Thiamine phosphate

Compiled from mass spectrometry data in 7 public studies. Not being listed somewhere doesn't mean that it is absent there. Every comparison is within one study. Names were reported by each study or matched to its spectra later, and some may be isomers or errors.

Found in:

• blood plasma (Mus musculus)	2 studies
• liver (Mus musculus)	2 studies
• whole animal (Caenorhabditis elegans)	1 study
• multiple myeloma cells (Homo sapiens)	1 study
• microglia (Mus musculus)	1 study